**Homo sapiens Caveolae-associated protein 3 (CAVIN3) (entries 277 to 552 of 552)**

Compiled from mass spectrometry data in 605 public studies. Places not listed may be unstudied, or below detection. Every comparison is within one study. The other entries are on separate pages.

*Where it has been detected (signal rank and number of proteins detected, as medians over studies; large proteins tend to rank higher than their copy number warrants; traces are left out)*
cardiac microtissue — rank 1700 of 3300 (1 study)
HMEC-1 cells — rank 1700 of 3300 (1 study)
HGEK-16 gingival keratinocytes (Homo sapiens with Aggregatibacter actinomycetemcomitans) — rank 1700 of 3300 (1 study)
esophagus — rank 2300 of 5800 (3 studies, 750 to 2300)
HGEK-16 gingival keratinocytes (Homo sapiens with Aggregatibacter aphrophilus) — rank 1700 of 3300 (1 study)
glioma stem cells — rank 2200 of 5300 (2 studies)
SW1990 cells — rank 2500 of 7000 (1 study)
HGEK-16 gingival keratinocytes (Homo sapiens with Aggregatibacter aphrophilus with Aggregatibacter actinomycetemcomitans) — rank 1700 of 3300 (1 study)
Panc-1 cells — rank 2400 of 6200 (6 studies, 1200 to 2700)
SK-MEL-28 cells — rank 2600 of 7000 (2 studies, 2100 to 3100)
HGEK-16 gingival keratinocytes — rank 1700 of 3100 (1 study)
ovarian tumor — rank 2700 of 7300 (3 studies, 2100 to 3400)
colorectal adenoma — rank 2300 of 5200 (2 studies, 1500 to 3000)
A549 cells (Homo sapiens with Severe acute respiratory syndrome coronavirus 2) — rank 2400 of 6000 (2 studies, 2300 to 2600)
SQ20B cells — rank 1800 of 3200 (1 study)
dermal microvascular endothelial cells — rank 2500 of 6500 (1 study)
iPSC-derived cardioids — rank 2100 of 4600 (1 study)
cardiac organoids — rank 2200 of 5000 (2 studies, 1700 to 2700)
craniopharyngioma — rank 2300 of 5300 (1 study)
LN-229 cells — rank 1700 of 2900 (1 study)
colon goblet cells — rank 2600 of 6800 (1 study)
H1792 cells — rank 1700 of 2900 (1 study)
internal thoracic artery endothelial cells — rank 1800 of 3000 (1 study)
gastric cancer cell lines — rank 2800 of 7500 (1 study)
HBLAK cells — rank 1600 of 2400 (1 study)
MelJuSo cells — rank 2300 of 5000 (2 studies, 1100 to 3600)
JSQ-3 cells — rank 1900 of 3300 (1 study)
ECRF24 cells — rank 1900 of 3300 (1 study)
HPAC cells — rank 1600 of 2400 (1 study)
2102Ep cells — rank 1900 of 3200 (1 study)
HMC3 cells — rank 3000 of 8100 (2 studies, 1800 to 4200)
osteosarcoma cells — rank 2800 of 7100 (1 study)
HSC-6 cells — rank 1900 of 3200 (1 study)
organotypic epidermis — rank 2800 of 6700 (1 study)
brain microvascular endothelial cells — rank 2400 of 5100 (4 studies, 1800 to 2900)
HCC1937 cells — rank 2200 of 4100 (1 study)
A549 cells — rank 2800 of 6700 (12 studies, middle half 2400 to 3300)
pancreatic cancer cells — rank 2700 of 6300 (1 study)
Burkitt lymphoma tumor — rank 2500 of 4900 (1 study)
3D bone model — rank 2100 of 3300 (1 study)
placenta barrier model — rank 3000 of 7000 (1 study)
LM2 cells — rank 3100 of 7400 (1 study)
SW620 cells — rank 3000 of 6800 (1 study)
nasal mucosa — rank 2300 of 4000 (1 study)
MCF10A cells — rank 3000 of 6800 (6 studies, 1500 to 4200)
colorectal tumor — rank 2300 of 4000 (5 studies, 1500 to 3400)
pancreatic neuroendocrine neoplasm — rank 3100 of 7000 (1 study)
GAMG cells — rank 3100 of 7000 (2 studies, 2100 to 4100)
iPSC-derived cardiomyocytes — rank 2900 of 6000 (3 studies, 1400 to 3100)
kidney tubules — rank 2700 of 5000 (1 study)
liver — rank 2700 of 5000 (8 studies, middle half 2600 to 3200)
jejunal enteroids — rank 3200 of 6700 (1 study)
cerebral cortex — rank 2900 of 5600 (1 study)
H4 neuroglioma cells — rank 2300 of 3500 (1 study)
ileum — rank 2400 of 3500 (1 study)
kidney cortex — rank 3100 of 6200 (1 study)
urothelial cells — rank 3400 of 7500 (1 study)
pancreatic islets — rank 3300 of 6900 (1 study)
exocrine pancreas — rank 3300 of 6700 (1 study)
HCT116 cells — rank 3200 of 6500 (16 studies, middle half 2600 to 4100)
pelvis bone marrow — rank 3000 of 5500 (1 study)
PSN1 cells — rank 3900 of 8900 (1 study)
renal proximal tubular epithelial cells — rank 3600 of 7500 (1 study)
A549 cells (Homo sapiens with Influenza A virus) — rank 3900 of 8600 (3 studies, 3200 to 5700)
urothelial cells (Homo sapiens with BK polyomavirus) — rank 3800 of 7500 (1 study)
HSMM-C3 cells — rank 2800 of 4100 (1 study)
SK-MEL-2 cells — rank 4000 of 8000 (1 study)
BT-474 cells — rank 3100 of 4800 (1 study)
A1847 cells — rank 3000 of 4400 (1 study)
liver metastasis — rank 3800 of 7000 (1 study)
T47D cells — rank 3100 of 4800 (1 study)
lentoid bodies — rank 4300 of 8700 (1 study)
renal proximal tubular epithelial cells (Homo sapiens with BK polyomavirus) — rank 4000 of 7500 (1 study)
vertebra bone marrow — rank 3400 of 5400 (1 study)
colon organoids — rank 4000 of 7400 (1 study)
Panc 10.05 cells — rank 3500 of 5500 (1 study)
A549 cells (Homo sapiens with Human adenovirus C serotype 5) — rank 3600 of 5600 (1 study)
SW480 cells — rank 4400 of 8500 (3 studies, 4000 to 5400)
A549 cells (Homo sapiens with Influenza B virus) — rank 3500 of 5300 (1 study)
medulloblastoma — rank 4400 of 8200 (1 study)
medulloblastoma tumor — rank 4400 of 8300 (1 study)
22Rv1 cells — rank 3500 of 5100 (1 study)
metastatic pancreatic ductal adenocarcinoma tumor — rank 4100 of 7000 (1 study)
embryoid bodies — rank 4700 of 9000 (1 study)
cervical squamous cell carcinoma cells — rank 3900 of 6300 (1 study)
Calu-3 cells (Homo sapiens with Severe acute respiratory syndrome coronavirus 2) — rank 4200 of 7400 (1 study)
embryonic stem cells — rank 4700 of 9000 (1 study)
tumor pericytes — rank 3700 of 5600 (1 study)
vertebra — rank 3900 of 5700 (1 study)
WM239A cells — rank 4400 of 7200 (1 study)
HT-29 cells — rank 4500 of 7500 (1 study)
Merkel cell carcinoma xenograft tumor (Homo sapiens with Mus musculus) — rank 5400 of 11000 (1 study)
colon cancer cells — rank 4100 of 6100 (1 study)
KM12C cells — rank 4400 of 6800 (1 study)
BT-20 cells — rank 4800 of 8100 (1 study)
kidney tubulointerstitium — rank 4400 of 6800 (1 study)
white matter — rank 4400 of 6900 (1 study)
cancer cell lines — rank 4500 of 6600 (1 study)
KM12 cells — rank 4600 of 6700 (1 study)
SH-SY5Y cells — rank 5200 of 8400 (1 study)
cultured breast cell line — rank 4700 of 6900 (1 study)

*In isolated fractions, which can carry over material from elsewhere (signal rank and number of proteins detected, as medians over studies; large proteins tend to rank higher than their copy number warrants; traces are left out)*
foreskin fibroblasts, nucleus — rank 40 of 4500 (1 study)
IMR-90 cells, insoluble fraction — rank 170 of 7300 (1 study)
dermal fibroblasts, extracellular matrix — rank 86 of 1400 (1 study)
cerebral cortex, microvessels — rank 230 of 6100 (1 study)
adipocytes, extracellular vesicles — rank 97 of 920 (1 study)
A549 cells, early endosomes (Homo sapiens with Influenza A virus) — rank 300 of 7400 (1 study)
MRC-5 cells, membranes — rank 200 of 2800 (1 study)
aorta, anion exchange late peak — rank 150 of 1200 (1 study)
aorta, anion exchange early peak — rank 160 of 1200 (1 study)
foreskin fibroblasts, cytoplasm — rank 380 of 5900 (1 study)
fibroblasts, organelles — rank 410 of 6700 (1 study)
fibroblasts, organelles (Homo sapiens with Murine respirovirus) — rank 430 of 6700 (1 study)
aorta, whole extract — rank 190 of 1200 (1 study)
fibroblasts, ribosomes — rank 120 of 400 (1 study)
adipocytes, mitochondria — rank 280 of 2000 (1 study)
BJ fibroblasts, protein aggregates — rank 260 of 1500 (1 study)
iPSC-derived cardiac fibroblast matrix, decellularized extracellular matrix — rank 520 of 5700 (1 study)
myoblasts, membranes — rank 380 of 3000 (1 study)
engineered vascular tissue, soluble extract — rank 640 of 8100 (1 study)
fibroblasts, nucleus — rank 630 of 6600 (1 study)
fibroblasts, mitochondria — rank 380 of 2300 (1 study)
breast adipose tissue, extracellular vesicles — rank 380 of 2300 (1 study)
A549 cells, late endosomes (Homo sapiens with Influenza A virus) — rank 680 of 7200 (1 study)
aorta, heparin cation exchange peak — rank 350 of 1900 (1 study)
fibroblasts, nucleus (Homo sapiens with Murine respirovirus) — rank 670 of 6600 (1 study)
MDA-MB-231 cells, membranes — rank 550 of 4300 (1 study)
MDA-MB-231 cells, nucleus — rank 590 of 4600 (1 study)
vascular smooth muscle cells, extracellular vesicles — rank 620 of 3900 (1 study)
lung, soluble fraction — rank 530 of 2300 (1 study)
virions (Human betaherpesvirus 5 with Homo sapiens) — rank 640 of 2800 (1 study)
engineered vascular tissue, ECM-enriched extract (guanidine) — rank 1200 of 7800 (1 study)
umbilical vein endothelial cells, mitochondria (Homo sapiens with Acinetobacter baumannii) — rank 660 of 2600 (1 study)
fibroblasts, mitochondria-enriched membranes — rank 790 of 3100 (1 study)
IMR-90 cells, soluble fraction — rank 1300 of 7100 (1 study)
MDA-MB-231 cells, cytosol — rank 1000 of 4200 (1 study)
HEK293 cells, soluble fraction — rank 1200 of 4300 (1 study)

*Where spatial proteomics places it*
plasma membrane (UniProt gives cytoplasm and membrane) — MRC-5 cells, HFFF2 cells, fibroblasts, SGBS preadipocytes
chromatin (UniProt gives cytoplasm and membrane) — CFBE41o- cells

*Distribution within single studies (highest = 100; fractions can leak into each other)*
pleura cancer cell lines 100, thyroid cancer cells 85, kidney cancer cell lines 85, upper aerodigestive tract cancer cell lines 69, down to endometrium cancer cell lines 4
hCMEC/D3 cells plasma membrane 100, hCMEC/D3 cells crude membranes 61, HBMEC/ciB cells plasma membrane 49, HBMEC/ciB cells crude membranes 32
BT-549 cells 100, HCC1937 cells 70, HCC70 cells 35, HCC1569 cells 18, down to LCC2 cells 12
HCC1143 cells 100, MDA-MB-157 cells 95, SUM149PT cells 60, HCC38 cells 49, down to MCF7 cells 20
HCC1937 cells 100, BT-549 cells 49, MDA-MB-231 cells 48, MDA-MB-453 cells 26, down to HCC1599 cells 23
hepatic stellate cells 100, liver sinusoidal endothelial cells 65
foreskin fibroblasts 100, induced pluripotent stem cells 14, embryoid bodies 12
foreskin fibroblasts 100, embryoid bodies 18, embryonic stem cells 17
foreskin fibroblasts 100, embryonic stem cells 21, embryoid bodies 21
A-498 cells 100, Caki-2 cells 77, ECRF24 cells 40, Caki-1 cells 39
KYSE-270 cells 100, SU.86.86 cells 83
foreskin fibroblasts 100, 2102Ep cells 5
iPSC-derived endothelial cells 100, HUVEC 93
CAL-33 cells 100, SK-N-AS cells 12
adipocytes 100, white adipose tissue 69, stromal vascular fraction 21
SNU-387 cells 100, HLE cells 57, HLF cells 51, PH5CH hepatocytes 1, down to HuH-1 cells 1
NCI-H1975 cells 100, BLM cells 50, SK-MEL-147 cells 29, LPS141 cells 22, down to A431 cells 2
SW1990 cells 100, PANC-1 cells 83, Panc 10.05 cells 44, HPAC cells 2, down to MIA PaCa-2 cells 1
SNU-387 cells 100, HLE cells 58, HLF cells 52, PH5CH cells 1, down to HuH-1 cells 1
NCI-H1975 cells culture medium 100, NCI-H1437 cells culture medium 9, NCI-H23 cells culture medium 4
GIN8 cells 100, astrocytes 63
GIN8 cells membranes 100, astrocytes membranes 60
pancreatic stellate cells 100, PANC-1 and stellate cell co-culture 35, PANC-1 cells 15
SK-OV-3 cells 100, ES-2 cells 74
fractions of aorta: whole extract 100, anion exchange late peak 90, heparin cation exchange peak 32
fractions of MDA-MB-231 cells: large extracellular vesicles 100, blebbisomes 57, motile vesicles 31, small extracellular vesicles 16

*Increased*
6 Gy irradiation (48 h) vs untreated, in PBRM1 knockout cells — human 1BR3-hTERT immortalized fibroblasts — 1.5x (n=2)
dBET6-resistant vs parental — human A1847 ovarian cancer cells — 3.5x (n=4)
gemcitabine (20 nM, 24 h) vs untreated — human A375 melanoma cells — 1.9x (n=3)
BRAF-inhibitor-resistant A375R vs parental A375, both DMSO-treated — BRAF-inhibitor-resistant human A375R melanoma cells selected with PLX4032 vs human A375 melanoma cells — 2.3x (n=4)
term vs second trimester gestation — extracellular vesicles isolated from human amniotic fluid — quantified only in Term (n=6)
osteogenic induction for 14 days vs growth medium (day 0), mock control cells — human ASC/TERT1 adipose-derived mesenchymal stem cells carrying an empty vector — 1.5x (n=3)
Barrett's esophagus vs normal esophagus — esophageal biopsies from humans — 5.3x (n=5)
gefitinib-resistant HCC827/GR vs parental HCC827 — human HCC827 lung adenocarcinoma cells — 2.9x (n=3)
TGFB1 (10 ng/mL, 48 h) vs untreated — human HCCLM3 hepatocellular carcinoma cells — 2.2x (n=3)
BRG1 knockout after 8 months vs early time point — human HCT116 colorectal cancer cells — 1.8x (n=2)
high-dose deoxynivalenol vs DMSO vehicle — differentiated human HepaRG hepatocyte-like cells — 1.8x (n=4)
Torin2 (24 h) vs DMSO — human HMC3 microglial cells — 1.7x (n=3)
replicative senescent vs proliferative — NP-40-insoluble fraction of human IMR90 lung fibroblasts — 1.6x (n=4)
day 60 vs day 5 of maturation, wild type — human iPSC-derived cardiomyocytes — quantified only in WT day 60 flat (n=3)
day 60 vs day 5 of maturation, cTnC D65A mutant — human iPSC-derived cardiomyocytes — quantified only in D65A day 60 flat (n=3)
iPSC-derived endothelial cells (day 21) vs undifferentiated iPSCs — human iPSC-derived endothelial cells vs human induced pluripotent stem cells — quantified only in iEC (n=3)
day 17 of differentiation vs day 0 — human induced pluripotent stem cells differentiated into keratinocytes in culture — 3.5x (n=5)
passage 0 vs day 17 of differentiation — human induced pluripotent stem cells differentiated into keratinocytes in culture — 2.9x (n=5)
chronic BRAF-inhibitor resistant vs parental, both DMSO-treated — human K029A melanoma cells — 7.8x (n=3)
differentiation day 4 (96 h) vs proliferating myoblasts (day -1) — immortalized human KM155C25 skeletal muscle satellite cells — 1.4x (n=3)
CL1-5 cell line vs CL1-0 cell line — membrane proteins from human lung adenocarcinoma cell lines — quantified only in CL1-5 (n=3)
TGF-β1 (10 days) vs untreated — human MCF10A cells — 3.2x (n=2)
cisplatin-resistant vs cisplatin-sensitive — human MDA-MB-231 triple-negative breast cancer cells — 1.6x (n=3)
radioresistant vs parental (radiosensitive) — human MDA-MB-231 triple-negative breast cancer cells — 1.8x (n=3)
formalin-fixed paraffin-embedded vs fresh frozen preservation — WHO grade I meningioma tumour tissue from patients — 2.1x (n=8)
pancreatic ductal adenocarcinoma vs normal — formalin-fixed paraffin-embedded pancreas tissue from people — 3.3x (n=9)
5 uM brequinar (24 h) vs DMSO — human PaTu-8988T pancreatic cancer cells — 1.7x (n=3)
10 µM TBBPA vs DMSO (8 days) — in vitro differentiated human SGBS adipocytes — 1.6x (n=4)
3D culture vs 2D culture — human SK-HEP-1 hepatocellular carcinoma cells — 2.3x (n=4)
laminar vs oscillatory shear stress — human umbilical vein endothelial cells (HUVEC) cultured under flow or static conditions — 1.8x (n=4)
aging vs control — human WI-38 fibroblast cells — 2.1x

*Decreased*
22Rv1 prostate cancer cells vs benign RWPE-1 cells, both in MEM — human 22Rv1 prostate cancer cells vs human RWPE-1 benign prostate epithelial cells — quantified only in RWPE-1 MEM (n=3)
adrenocortical tumour vs normal adrenal tissue — adrenal gland tissue from children — 4x (n=32)
ulcerative colitis affected area vs control — ascending colon biopsies from pediatric patients — 2.2x (n=30)
triple-negative breast tumor vs matched adjacent non-tumor tissue — surgically resected breast tissue from patients with triple-negative breast cancer — 4.5x (n=9)
development group (neonates and infants) vs children and adults — brain microvessels isolated from post-mortem human cortex — 2.3x (n=10)
primary colorectal cancer tumour vs normal colon tissue — formalin-fixed paraffin-embedded tissue from colorectal cancer patients — 3.2x (n=16)
primary colorectal carcinoma vs normal adjacent mucosa — colon tissue of patients with metastatic colorectal cancer — 4.5x (n=4)
colorectal cancer tumor vs adjacent normal tissue — colon tissue from colorectal cancer patients — 2.2x (n=45)
colorectal adenocarcinoma vs matched benign colonic mucosa — colorectal adenocarcinoma tissue of colorectal cancer patients vs colonic mucosa of colorectal cancer patients — 2.8x (n=15)
5 µM FRB44 vs untreated — patient-derived GNS166 glioma stem cells cultured as adherent neural stem cell cultures — 1.5x (n=4)
filaggrin shRNA knockdown vs scrambled shRNA control — human HaCaT keratinocyte cells transduced with lentiviral shRNA — 1.6x (n=4)
HCMV infection (72 h) vs mock, in wild-type cells — human HFF-1 foreskin fibroblasts — 1.6x (n=4)
10 µM DUBTAC A1 (48 h) vs DMSO — human Huh7 cells — 1.7x (n=3)
day 1 vs day 0 of neuronal differentiation — H9 human embryonic stem cells differentiating into induced neurons by NGN2 induction — 2.4x (n=2)
day 2 vs day 0 of neuronal differentiation — H9 human embryonic stem cells differentiating into induced neurons by NGN2 induction — 3.5x (n=2)
day 4 vs day 0 of neuronal differentiation — H9 human embryonic stem cells differentiating into induced neurons by NGN2 induction — 9x (n=2)
day 6 vs day 0 of neuronal differentiation — H9 human embryonic stem cells differentiating into induced neurons by NGN2 induction — 14x (n=2); this study has 3 more such comparisons
iPSC 201B7 vs parental dermal fibroblasts — human induced pluripotent stem cells 201B7 vs human dermal fibroblasts HDF1388 in culture — 120x (n=3)
aneurysm tissue without thrombus vs control aorta — infrarenal abdominal aorta tissue from human adults — 3.1x (n=5)
apical-out suspension culture vs Matrigel culture, both in differentiation medium for 6 days — human jejunal enteroids derived from adult stem cells — 13x (n=4)
liver metastasis vs normal adjacent colon mucosa — liver tissue of patients with metastatic colorectal cancer vs colon tissue of patients with metastatic colorectal cancer — 8.4x (n=4)
MALAT1 knockdown vs negative control — human LM3 hepatocellular carcinoma cells — quantified only in control (n=3)
LNCaP prostate cancer cells vs benign RWPE-1 cells, both in MEM — human LNCaP prostate cancer cells vs human RWPE-1 benign prostate epithelial cells — quantified only in RWPE-1 MEM (n=3)
lung tumor vs normal tumor-adjacent tissue — lung tissue of non-small cell lung cancer patients — 3.2x (n=25)
25% cell-free amniotic fluid vs serum-free medium alone — human LX2 hepatic stellate cells — 1.6x (n=3)
palbociclib (7 days) vs DMSO, in serum-containing medium — human MDA-MB-231 breast cancer cells — 1.4x (n=2)
palbociclib (7 days) vs DMSO, serum-free medium for the last 24 h — human MDA-MB-231 breast cancer cells — 1.5x (n=3)
baicalein vs control, both stimulated with TGF-β1 — human MRC-5 lung fibroblast cells — 1.5x (n=3)
IGF1 supplementation vs none, day 3 of differentiation — primary human myotubes differentiated in culture from skeletal muscle myoblasts in serum-free medium — 2x (n=4)
day 10 vs day 1 of differentiation, without IGF1 — primary human myotubes differentiated in culture from skeletal muscle myoblasts in serum-free medium — 2.1x (n=4)
day 10 vs day 1 of differentiation, with IGF1 — primary human myotubes differentiated in culture from skeletal muscle myoblasts in serum-free medium — 2.4x (n=4)
radioresistant OE33R vs parental radiosensitive OE33P — human OE33 oesophageal adenocarcinoma cells — 1.8x (n=4)
500 nM brequinar (7 days) vs DMSO — human PaTu-8902 pancreatic cancer cells — 1.6x (n=3)
PC3 prostate cancer cells vs benign RWPE-1 cells, both in MEM — human PC3 prostate cancer cells vs human RWPE-1 benign prostate epithelial cells — quantified only in RWPE-1 MEM (n=3)
prostate cancer (all five grades pooled) vs benign prostatic hyperplasia — prostate tissue from men after radical prostatectomy — 1.9x (n=5)
differentiation for 10 days vs undifferentiated, wild type — human SH-SY5Y neuroblastoma cells — 2x (n=3)
lesional vs normally looking skin of psoriasis patients — skin biopsies of human volunteers and psoriasis patients — 2.3x (n=5)
7 days after wounding vs 1 day after wounding — full-thickness skin biopsies from leg wounds of healthy older adults — 1.3x (n=14)
periprosthetic joint infection vs non-infectious arthroplasty failure — sonicate fluid from arthroplasty components removed at revision surgery from people — 2.3x (n=24)

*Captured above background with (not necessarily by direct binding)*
Cavin3-GFP pull-down vs GFP alone — anti-GFP pull-downs from human A431 cells expressing GFP — 87x (n=3)
CD9-TurboID vs cytosolic TurboID, 30 min biotin — streptavidin pull-downs of biotinylated proteins from CD9-knockout human A549 lung epithelial cells — quantified only in CD9 uninfected 30 min (n=3)
CD9-TurboID vs cytosolic TurboID, 60 min biotin — streptavidin pull-downs of biotinylated proteins from CD9-knockout human A549 lung epithelial cells — quantified only in CD9 uninfected 60 min (n=3)
V5-MOSPD2 pull-down vs untagged control pull-down — anti-V5 nanobody pull-downs from Toxoplasma gondii ME49-infected human foreskin fibroblasts — quantified only in V5-MOSPD2 bait (n=2)
CD47 pull-down vs control vector — anti-HA pull-downs from human glioblastoma cells — 3.9x (n=3)
anti-menin IP vs beads without antibody — anti-menin immunoprecipitation from human Hs 578T cells — 17x (n=3)
Cavin3-GFP pull-down vs GFP alone — anti-GFP pull-downs from human MCF-7 cells expressing GFP — 120x (n=3)

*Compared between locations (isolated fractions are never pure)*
embryonal carcinoma cells vs foreskin fibroblasts — Homo sapiens — 17x lower (n=3)
late vs early endosomes, infected without amphotericin B — Homo sapiens A549 cells — 2.3x lower (n=3)
primary adipocytes vs stromal vascular fraction — Homo sapiens — 4.5x higher (n=7)
anion exchange early peak vs protein extract — guanidine-HCl extracts of thoracic aortic aneurysm tissue from patients — 1.8x higher (n=3)
heparin cation exchange peak vs protein extract — guanidine-HCl extracts of thoracic aortic aneurysm tissue from patients — 3x lower (n=4)
artery vs adjacent parenchyma, non-demented control — Homo sapiens — quantified only in Control artery (n=4)
isolated cerebral vessels vs bulk cortical tissue — cortical brain tissue of healthy adult humans — 97x higher (n=4)
cultured fibroblasts vs cultured keratinocytes — Homo sapiens — 2.6x higher (n=5)
embryonic stem cells vs foreskin fibroblasts — Homo sapiens — quantified only in Fibroblasts (n=3)
fibroblasts vs embryonic stem cells — Homo sapiens — 5x higher (n=3)
fibroblastic focus vs adjacent alveoli — Homo sapiens — 1.9x higher (n=6)
fibroblastic foci vs IPF alveoli — laser-capture microdissected formalin-fixed lung tissue from humans — 11x higher (n=12)
fibroblasts vs iPSCs — Homo sapiens — 7.3x higher (n=3)
foreskin fibroblasts vs H9 embryonic stem cells — Homo sapiens — 5.9x higher (n=3)
foreskin fibroblasts vs HS980 embryonic stem cells — Homo sapiens — 4.6x higher (n=3)
nuclear vs cytoplasmic fraction, mock-infected — Homo sapiens foreskin fibroblasts — 14x higher (n=3)
HBMEC/ciB vs hCMEC/D3 plasma membrane — Homo sapiens plasma membrane — 1.9x lower (n=3)
plasma membrane vs crude membrane in hCMEC/D3 cells — Homo sapiens hCMEC/D3 cells — 1.6x higher (n=3)
hepatic stellate cells vs hepatocytes — Homo sapiens — quantified only in Stellate cells (n=3)
HLE cells vs PH5CH hepatocytes — Homo sapiens — 68x higher (n=3)
HUVECs vs iPSCs — Homo sapiens — quantified only in HUVEC (n=3)
blood vessels vs alveoli — laser-microdissected formalin-fixed paraffin-embedded lung sections from people with idiopathic pulmonary fibrosis — 2.9x higher (n=3)
MoVes vs small EVs — extracellular vesicles from human MDA-MB-231 breast cancer cells — 1.9x higher (n=3)
stroma vs tumor epithelium — Homo sapiens — 9.4x higher (n=15)
SCC-25 cells vs HSC-6 cells — Homo sapiens — 3.7x higher (n=3)
tumor cell compartment vs stroma compartment, primary tumor — Homo sapiens — 14x lower (n=12)
fibroblast-like synoviocytes vs mesenchymal stromal cells — Homo sapiens — 1.8x higher (n=5)
whole adipose tissue vs stromal vascular fraction — Homo sapiens — 3.1x higher (n=7)

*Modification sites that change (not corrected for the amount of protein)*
K84 ubiquitylation (GlyGly on lysine) (Q969G5): atrial fibrillation vs sinus rhythm — left atrial appendage tissue of patients undergoing cardiac valve surgery — 1.9x higher (n=3)
S136 phosphorylation (Q969G5): 10% serum (10 min) vs untreated — human cardiac myocytes (HCM) in culture — 2.5x higher (n=4)
S62 phosphorylation (Q969G5): hypoxia and glucose deprivation vs normoxia and glucose-replete — human T24 bladder cancer cells — 5.5x higher (n=3)
T205 phosphorylation (Q969G5): 10% serum (10 min) vs untreated — human HaCaT cells — 1.8x lower (n=4)
T205 phosphorylation (Q969G5): vvDD-IL2 vaccinia virus infection vs mock — human PANC-1 pancreatic carcinoma cells — 1.5x lower (n=4)
T205 phosphorylation (Q969G5): LB-100 (4 µM, 12 h) vs untreated — human SW-480 colorectal adenocarcinoma cells — 2.7x higher (n=4)